## Cytochrome b-c1 complex subunit 6 (Os02g0541700), Oryza sativa

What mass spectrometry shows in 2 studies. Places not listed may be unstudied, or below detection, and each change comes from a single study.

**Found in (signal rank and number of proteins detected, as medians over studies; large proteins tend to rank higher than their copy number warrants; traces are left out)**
- seedling: rank 1400 of 4200 (1 study)
- shoot (Oryza sativa with Rhizoctonia solani): rank 2600 of 4300 (1 study)
- shoot: rank 2700 of 4300 (1 study)

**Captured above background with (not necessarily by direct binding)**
- pull-down from GPX1-overexpressing line vs wild type [pull-downs from native extracts of 2-week-old rice seedlings]: 5.8-fold (n=3)